## Rattus norvegicus Protein LOC298111 (LOC298111)

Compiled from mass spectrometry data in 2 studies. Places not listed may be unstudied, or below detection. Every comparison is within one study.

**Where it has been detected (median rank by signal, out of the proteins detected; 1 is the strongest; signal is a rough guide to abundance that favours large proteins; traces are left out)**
• liver; #2500 of 4100 (1 study)

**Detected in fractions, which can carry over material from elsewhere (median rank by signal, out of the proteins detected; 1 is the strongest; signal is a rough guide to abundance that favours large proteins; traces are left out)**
• outer renal cortex, depleted of abundant proteins; #320 of 1500 (1 study)
• juxtamedullary renal cortex, depleted of abundant proteins; #390 of 1500 (1 study)